## Pig retina proteins captured by a biotinylated antibody CDR1 peptide compared with biotin-only beads

Complementarity-determining regions (CDRs) are the hypervariable loops of antibody variable domains that contact antigen. A synthetic peptide covering heavy-chain CDR1 (ASGYTFTNYGLSWVR), whose antibody sequence is less abundant in the serum IgG of primary open-angle glaucoma patients, was biotinylated, immobilized on streptavidin magnetic beads and incubated with homogenized pig retina. Bound proteins were eluted at low pH and compared with those retained by beads carrying biotin alone, so the comparison picks out candidate retinal binding partners of the peptide rather than retinal abundance.

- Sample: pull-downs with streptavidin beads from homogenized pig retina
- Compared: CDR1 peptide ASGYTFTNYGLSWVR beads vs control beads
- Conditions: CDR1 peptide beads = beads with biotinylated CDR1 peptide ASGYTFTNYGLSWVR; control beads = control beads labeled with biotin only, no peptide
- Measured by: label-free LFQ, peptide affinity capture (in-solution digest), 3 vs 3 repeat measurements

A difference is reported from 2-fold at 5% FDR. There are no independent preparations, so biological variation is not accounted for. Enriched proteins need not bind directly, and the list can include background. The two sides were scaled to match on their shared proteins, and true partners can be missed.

Of 158 proteins compared, 2 were enriched.

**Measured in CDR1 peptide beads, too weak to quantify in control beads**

| gene | description | replicates detected |
| --- | --- | --- |
| HTRA2 | Serine protease HTRA2, mitochondrial | 3/3 |
| DYNLRB1/DYNLRB2 | Dynein light chain roadblock-type 1 | 3/3 |

The mitochondrial serine protease HTRA2, a pro-apoptotic enzyme released from mitochondria during cell death, was recovered only with the CDR1 peptide, as was dynein light chain roadblock-type 1. Pig retina was matched against human as well as pig protein sequences, and these proteins are named by their human entries. The three replicates per group are repeated pull-downs from homogenized retina, not separate animals.